## Vitis vinifera VIT_06s0061g00550 (Xyloglucan endotransglucosylase/hydrolase) [D7SNC1]

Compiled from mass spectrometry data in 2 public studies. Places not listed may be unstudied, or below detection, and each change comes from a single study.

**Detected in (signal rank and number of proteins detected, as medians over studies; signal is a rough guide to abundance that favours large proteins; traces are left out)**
berry skin — rank 540 of 1000 (1 study)
berry skin (Vitis vinifera with Vitis berlandieri with Vitis riparia) — rank 560 of 1000 (1 study)

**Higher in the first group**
veraison vs pre-veraison — berry mesocarp of Niagara Rosada grapevine — 83x (n=3)
post-veraison vs pre-veraison — berry mesocarp of Niagara Rosada grapevine — 59x (n=3)